Title: MRM3 (rRNA methyltransferase 3, mitochondrial), Homo sapiens (entries 1 to 248 of 496)

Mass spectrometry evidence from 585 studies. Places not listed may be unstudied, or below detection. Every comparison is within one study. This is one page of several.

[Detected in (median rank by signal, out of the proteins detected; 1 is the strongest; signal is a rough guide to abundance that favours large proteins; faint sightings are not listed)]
1321N1 cells — rank 560 of 11000 (1 study)
cholangiocytes — rank 910 of 7500 (1 study)
Flp-In T-REx 293 cells — rank 1400 of 8300 (1 study)
BT-549 cells — rank 1300 of 7000 (3 studies, 1200 to 1800)
MUTZ-3 cells — rank 1100 of 4200 (1 study)
LGG275 astrocytoma cells — rank 1400 of 5300 (1 study)
HEK293T cells (Homo sapiens with Severe acute respiratory syndrome coronavirus 2) — rank 1500 of 5200 (1 study)
epithelial cells — rank 1100 of 2900 (1 study)
SW620 cells — rank 1800 of 6800 (3 studies, 1300 to 3400)
proximal tubular epithelial cells — rank 1700 of 6400 (1 study)
LP-1 cells — rank 2000 of 8100 (1 study)
NCI-H23 cells — rank 1700 of 6100 (2 studies, 1400 to 2100)
H1299 cells — rank 1900 of 7300 (3 studies, 1700 to 2500)
JJN-3 cells — rank 2100 of 8400 (1 study)
A549 cells (Homo sapiens with Human adenovirus C serotype 5) — rank 1700 of 5600 (1 study)
iPSC-derived midbrain progenitor cells — rank 1900 of 6700 (1 study)
HMC3 cells — rank 2100 of 8100 (2 studies, 1900 to 2200)
MNT-1 cells — rank 1800 of 5800 (2 studies, 1600 to 2000)
NCI-H1975 cells — rank 2100 of 7900 (1 study)
AMO-1 cells — rank 1500 of 3900 (2 studies, 1300 to 1700)
blastocyst — rank 1800 of 5800 (1 study)
BLM cells — rank 2100 of 7700 (1 study)
293T cells — rank 2100 of 7600 (1 study)
A375R cells — rank 1800 of 5600 (1 study)
293T cells (Homo sapiens with Severe acute respiratory syndrome coronavirus 2) — rank 2100 of 7600 (1 study)
OV231 cells — rank 2100 of 7200 (1 study)
pancreatic cancer cells — rank 2000 of 6300 (3 studies, 1200 to 4000)
SW480 cells — rank 2100 of 6900 (7 studies, 1300 to 4000)
SK-MEL-2 cells — rank 2100 of 6600 (1 study)
cardiac organoids — rank 1600 of 3700 (1 study)
RKO cells — rank 2000 of 5900 (7 studies, 1600 to 4100)
LS180 cells — rank 2700 of 11000 (1 study)
H441 cells — rank 2300 of 7700 (2 studies, 2200 to 2400)
Mast97 cells — rank 2500 of 8700 (1 study)
OPM-2 cells — rank 2400 of 8100 (1 study)
HT-29 cells — rank 2300 of 7500 (5 studies, 2000 to 3000)
MAST109 cells — rank 2500 of 8700 (1 study)
A549 cells (Homo sapiens with Influenza A virus) — rank 2500 of 8600 (3 studies, 2400 to 2500)
HFFF-TERT fibroblasts (Homo sapiens with Human betaherpesvirus 5) — rank 2400 of 7800 (1 study)
BE(2)-C cells — rank 2400 of 7400 (1 study)
A549 cells (Homo sapiens with Severe acute respiratory syndrome coronavirus 2) — rank 2100 of 6000 (2 studies, 1900 to 2400)
OCI-Ly1 cells — rank 2500 of 7900 (1 study)
VL-17A cells — rank 2200 of 6100 (1 study)
pluripotent stem cells — rank 2100 of 5600 (1 study)
colon cancer cells — rank 2200 of 6100 (1 study)
LS174T cells — rank 2200 of 6000 (1 study)
BT12 cells — rank 1400 of 2400 (1 study)
fibroblasts (Homo sapiens with Human betaherpesvirus 5) — rank 2400 of 6900 (1 study)
Huh7 cells (Homo sapiens with MERS coronavirus) — rank 2400 of 6900 (1 study)
HCT116 cells — rank 2200 of 6000 (24 studies, middle half 1900 to 2600)
RD cells — rank 2500 of 7700 (2 studies, 2200 to 2800)
ES-2 cells — rank 2000 of 4800 (1 study)
hippocampal graft (Homo sapiens with Mus musculus) — rank 2500 of 7600 (1 study)
osteosarcoma cells — rank 2400 of 7100 (1 study)
A549 cells — rank 2400 of 6700 (20 studies, middle half 2200 to 3000)
A2780 cells — rank 2500 of 7300 (3 studies, 2400 to 2800)
MIA PaCa-2 cells — rank 2300 of 6100 (9 studies, middle half 1500 to 2800)
Hep3B2.1-7 cells — rank 2400 of 6600 (1 study)
NCI-H2030 cells — rank 2300 of 6200 (1 study)
MCF10A cells — rank 2500 of 7200 (5 studies, 1100 to 3700)
RC-K8 cells — rank 2600 of 7800 (1 study)
JHOC-5 cells — rank 2500 of 6900 (2 studies, 2200 to 2700)
PEO1 cells — rank 2400 of 6300 (1 study)
T47D cells — rank 2400 of 6400 (2 studies, 1900 to 2900)
HCT-15 cells — rank 2300 of 5900 (2 studies, 2200 to 2400)
KURAMOCHI cells — rank 2100 of 5100 (1 study)
KM12 cells — rank 2200 of 5500 (2 studies, 1800 to 2700)
HEK293 cells — rank 2500 of 7000 (33 studies, middle half 2100 to 3400)
OCI cells — rank 1600 of 2600 (1 study)
NIH:OVCAR-3 cells — rank 2100 of 4900 (1 study)
luminal progenitor cells — rank 2300 of 5800 (1 study)
HEK293T cells — rank 2400 of 6200 (29 studies, middle half 1900 to 2800)
renal proximal tubular epithelial cells — rank 2700 of 7500 (1 study)
adipocytes — rank 1700 of 3000 (1 study)
Huh7 cells (Homo sapiens with Severe acute respiratory syndrome coronavirus 2) — rank 2400 of 5900 (2 studies, 2300 to 2400)
HEK293 Flp-In cells — rank 2800 of 8400 (1 study)
MDA-MB-231 cells — rank 2400 of 5900 (15 studies, middle half 2000 to 3100)
metastatic pancreatic ductal adenocarcinoma tumor — rank 2600 of 7000 (1 study)
renal proximal tubular epithelial cells (Homo sapiens with BK polyomavirus) — rank 2700 of 7500 (1 study)
HL-60 cells — rank 2300 of 5400 (3 studies, 1700 to 3300)
AC16 cells — rank 2500 of 6500 (2 studies, 2100 to 3000)
embryoid bodies — rank 2700 of 7200 (1 study)
MD55A3 cells — rank 2700 of 7700 (1 study)
RH36 cells — rank 2000 of 4300 (1 study)
iPSC-derived cardiomyocytes — rank 2500 of 6200 (3 studies, 1900 to 2800)
LNCaP cells — rank 2500 of 6100 (6 studies, 1600 to 2900)
colon organoids — rank 2800 of 7500 (1 study)
PSN1 cells — rank 3000 of 8900 (1 study)
DLD-1 cells — rank 2400 of 5600 (6 studies, 1700 to 4100)
germinal vesicle oocytes — rank 2500 of 6000 (1 study)
Hs 578T cells — rank 2500 of 5800 (1 study)
MOLM-13 cells — rank 2800 of 7600 (2 studies, 2200 to 3500)
ovarian clear cell carcinoma cells — rank 2600 of 6100 (1 study)
VCaP cells — rank 2600 of 6300 (2 studies, 1900 to 3300)
SEM cells — rank 3000 of 8100 (1 study)
KMS-34 cells — rank 2300 of 4700 (1 study)
N/TERT-1 keratinocytes — rank 2800 of 6900 (1 study)
IGROV1 cells — rank 2400 of 5200 (1 study)
cancer cell lines — rank 2800 of 6900 (2 studies, 1900 to 3700)
LNCaP AI cells — rank 2700 of 6700 (1 study)
HaCaT cells — rank 3100 of 8400 (3 studies, 2800 to 5000)
AC16 cells (Homo sapiens with Severe acute respiratory syndrome coronavirus 2) — rank 2200 of 4400 (1 study)
fibroblasts (Homo sapiens with human cytomegalovirus) — rank 2700 of 6600 (1 study)
liver metastasis — rank 2800 of 7000 (1 study)
MCF-7 cells — rank 2700 of 6600 (17 studies, middle half 1800 to 3600)
stem cell-derived cerebral organoids — rank 2500 of 5600 (1 study)
Ramos cells — rank 2800 of 6700 (2 studies, 2600 to 3000)
induced pluripotent stem cells — rank 3000 of 7800 (12 studies, middle half 2300 to 4000)
Ishikawa cells — rank 2800 of 6800 (1 study)
pancreatic stroma — rank 2500 of 5300 (1 study)
LUHMES cells — rank 2300 of 4700 (2 studies, 2000 to 2700)
UMRC-2 cells — rank 1700 of 2400 (1 study)
KCNR cells — rank 3200 of 8700 (1 study)
A549 cells (Homo sapiens with Simian adenovirus Y25 with Severe acute respiratory syndrome coronavirus 2) — rank 2700 of 6400 (1 study)
OMM2.3 cells — rank 2000 of 3300 (1 study)
lymphoma cell lines — rank 3300 of 9100 (1 study)
A549-ACE2 cells (Homo sapiens with Severe acute respiratory syndrome coronavirus 2) — rank 2600 of 5700 (2 studies, 2500 to 2700)
soleus muscle — rank 2600 of 5800 (1 study)
MOLT-4 cells — rank 2500 of 5000 (1 study)
22Rv1 cells — rank 2800 of 6300 (4 studies, 2000 to 3800)
SU.86.86 cells — rank 3100 of 7900 (1 study)
A549-ACE2 cells — rank 2600 of 5700 (3 studies, 2300 to 3900)
IMR-90 cells — rank 3000 of 7500 (1 study)
MFM223 and MDA-MB-231 cells — rank 2900 of 6900 (1 study)
OECM-1 cells — rank 2900 of 6700 (1 study)
HSC-6 cells — rank 2000 of 3200 (1 study)
H1975 cells — rank 1900 of 3000 (1 study)
DAOY cells — rank 2900 of 7000 (1 study)
T-REx-293 cells — rank 3000 of 7100 (2 studies, 2300 to 3600)
BT-20 cells — rank 3200 of 8100 (1 study)
SK-MEL-147 cells — rank 3100 of 8000 (1 study)
A375 cells — rank 2800 of 6400 (8 studies, middle half 2300 to 3100)
glioblastoma cells — rank 2600 of 5400 (2 studies, 2100 to 3100)
EGI-1 cells — rank 2700 of 5800 (1 study)
OV81.2 cells — rank 3000 of 7200 (1 study)
HT-1080 cells — rank 2900 of 6600 (4 studies, 2800 to 4300)
MV4-11 cells — rank 3000 of 7000 (4 studies, 2200 to 3600)
NCI-H660 cells — rank 3500 of 9500 (1 study)
patient-derived tumoroids — rank 2900 of 6600 (1 study)
HaCaT cells (Homo sapiens with Human alphaherpesvirus 1) — rank 2700 of 5800 (1 study)
EA.hy926 cells — rank 3200 of 7900 (2 studies, 2600 to 3800)
bladder cancer cell lines — rank 2500 of 4900 (1 study)
acute myeloid leukemia cells — rank 2400 of 4300 (1 study)
T cells — rank 2400 of 4400 (1 study)
bone marrow plasma cells — rank 2800 of 5900 (1 study)
neural stem cells — rank 3400 of 8400 (2 studies, 2800 to 4000)
breast tumor — rank 2800 of 5700 (2 studies, 2700 to 2800)
A-498 cells — rank 3200 of 7400 (1 study)
Huh7 cells — rank 3200 of 7500 (8 studies, middle half 2500 to 4300)
HepG2 cells — rank 3100 of 7200 (15 studies, middle half 2900 to 3600)
prostate tumor orthograft (Homo sapiens with Mus musculus) — rank 2000 of 3000 (1 study)
umbilical vein endothelial cells — rank 2800 of 5900 (3 studies, 2300 to 3500)
GP2d cells — rank 2900 of 6200 (1 study)
kidney tubulointerstitium — rank 3100 of 6800 (1 study)
OVCAR-8 cells — rank 3000 of 6300 (2 studies, 2700 to 3200)
cardiac endothelial cells — rank 3400 of 8400 (1 study)
SCC13 cells — rank 2500 of 4400 (1 study)
liver — rank 2900 of 6000 (6 studies, 2400 to 4600)
SIG-M5 cells — rank 2900 of 5800 (1 study)
exocrine pancreas parenchyma — rank 2900 of 5900 (1 study)
kidney endothelial cells — rank 3500 of 8500 (1 study)
SK-N-SH cells (Homo sapiens with Severe acute respiratory syndrome coronavirus 2) — rank 2600 of 4600 (1 study)
SK-N-BE(2) cells — rank 3100 of 6600 (2 studies, 3000 to 3100)
fibroblasts — rank 3200 of 7200 (2 studies, 2800 to 3600)
NALM-6 cells — rank 3400 of 8100 (1 study)
MM.1S cells — rank 3000 of 6400 (6 studies, 1500 to 3500)
aortic endothelial cells — rank 3500 of 8600 (1 study)
RPMI-8226 cells — rank 3000 of 6200 (2 studies, 2900 to 3100)
HD-MB03 cells — rank 2500 of 4300 (2 studies)
HEL cells — rank 2800 of 5500 (1 study)
skin tumor — rank 3100 of 6500 (1 study)
exocrine pancreas — rank 3200 of 6700 (1 study)
breast — rank 3000 of 5900 (1 study)
valve interstitial cells — rank 3400 of 7600 (1 study)
WM239A cells — rank 3300 of 7200 (1 study)
prefrontal cortex — rank 3600 of 8500 (1 study)
UM-UC-3 cells — rank 2800 of 5200 (1 study)
QBI-293 cells — rank 3200 of 7000 (1 study)
giant cell tumor of bone cells — rank 3300 of 7000 (1 study)
K562 cells — rank 3200 of 6900 (16 studies, middle half 2600 to 3700)
SH-SY5Y cells — rank 3500 of 8000 (10 studies, middle half 3400 to 3900)
T-ALL cells — rank 3400 of 7500 (1 study)
U-87 MG cells — rank 3500 of 7900 (2 studies, 3300 to 3700)
SNU-C5 cells (Homo sapiens with Escherichia coli) — rank 3800 of 9100 (1 study)
lung endothelial cells — rank 3700 of 8500 (1 study)
brain endothelial cells — rank 3700 of 8500 (1 study)
tumor — rank 3100 of 6200 (1 study)
mobilized peripheral blood CD34+ cells — rank 3600 of 8300 (1 study)
neural progenitor cells — rank 3400 of 7500 (2 studies, 3200 to 3700)
imBMEP-A cells — rank 2400 of 3500 (1 study)
iPSC-derived astrocytes — rank 3300 of 6800 (3 studies, 3200 to 3600)
embryonic stem cells — rank 3400 of 7200 (5 studies, 1800 to 4400)
cultured cancer cells — rank 3600 of 8300 (1 study)
cultured adipocytes — rank 3100 of 6000 (1 study)
induced hepatocytes — rank 3100 of 5900 (1 study)
AML cells — rank 3100 of 5800 (4 studies, 2500 to 3600)
SK-N-BE(2) cells (Homo sapiens with Human alphaherpesvirus 3) — rank 3000 of 5600 (1 study)
SNU-C5 cells — rank 3600 of 8000 (1 study)
lung adenocarcinoma cells — rank 3400 of 7100 (2 studies, 1600 to 5200)
bone marrow mesenchymal stem cells — rank 3400 of 7100 (1 study)
HK-2 cells (Homo sapiens with Severe acute respiratory syndrome coronavirus 2) — rank 2700 of 4300 (1 study)
kidney cortex — rank 3200 of 6200 (1 study)
CD4+ T cells — rank 3600 of 7700 (2 studies, 2300 to 4900)
SUM159PT cells — rank 3200 of 6400 (2 studies, 1900 to 4600)
interventricular septum — rank 3000 of 5400 (1 study)
KBM-7 cells — rank 3500 of 7500 (1 study)
OVSAHO cells — rank 2900 of 5000 (1 study)
Huh7 cells (Homo sapiens with SARS coronavirus) — rank 3300 of 6500 (1 study)
primary hepatocytes — rank 3000 of 5400 (2 studies, 2900 to 3100)
pancreatic islets — rank 3100 of 5800 (2 studies, 2200 to 4000)
prostate cancer cells — rank 3800 of 8400 (2 studies, 2800 to 4700)
CHME3 cells — rank 2500 of 3800 (1 study)
A549 cells (Homo sapiens with Influenza B virus) — rank 3000 of 5300 (1 study)
MEG-01 cells — rank 3500 of 7300 (2 studies, 3200 to 3800)
MCF7 and T47D cells — rank 3600 of 7400 (1 study)
BJ-5ta cells — rank 3300 of 6400 (1 study)
heart left ventricle — rank 3400 of 6800 (2 studies, 3200 to 3600)
MEL202 R625G-DEG cells — rank 3700 of 7900 (1 study)
glioma stem cells — rank 3800 of 8500 (2 studies, 2300 to 5400)
2-cell embryo — rank 3200 of 6100 (1 study)
CaOV3 cells — rank 3000 of 5000 (1 study)
LPS141 cells — rank 3400 of 6600 (1 study)
SD-1 cells — rank 3200 of 5700 (1 study)
U1 cells (Homo sapiens with Human immunodeficiency virus 1) — rank 3400 of 6400 (1 study)
THP-1 cells — rank 3300 of 6100 (4 studies, 2700 to 4100)
Jurkat cells — rank 3500 of 7000 (10 studies, middle half 2500 to 3800)
craniopharyngioma — rank 3100 of 5300 (1 study)
1BR3-hTERT cells — rank 3600 of 7400 (1 study)
A431 cells — rank 3800 of 8000 (2 studies, 3700 to 3900)
PC-3 cells — rank 3600 of 7200 (6 studies, 2000 to 5100)
LX-2 cells — rank 3600 of 7300 (2 studies, 2300 to 4900)
LM2 cells — rank 3700 of 7400 (1 study)
Caco-2 cells — rank 3300 of 5900 (2 studies, 2700 to 3800)
leukemic stem/progenitor cells — rank 3800 of 7800 (1 study)
OCI-AML2 cells — rank 3100 of 5200 (2 studies, 2900 to 3300)
iPSC-derived macrophages — rank 4100 of 9100 (1 study)
MDA-MB-468 cells — rank 4000 of 8800 (2 studies, 3100 to 5000)
heart — rank 2800 of 4300 (2 studies, 2700 to 2900)
hTERT RPE-1 cells — rank 3800 of 7800 (2 studies, 3700 to 3900)
KM12L4a cells — rank 3200 of 5600 (1 study)
SW1463 cells — rank 4000 of 8600 (1 study)
Calu-3 cells — rank 3700 of 7400 (2 studies, 3400 to 4100)
CD4+ CAR-T cells — rank 3100 of 5100 (1 study)
HEK293A cells — rank 2900 of 4400 (1 study)
EBC-1 cells — rank 3100 of 5000 (2 studies, 1900 to 4200)
SK-MEL-28 cells — rank 4500 of 11000 (1 study)
AsPC-1 cells — rank 2700 of 4000 (1 study)
BeWo b30 cells — rank 2800 of 4000 (1 study)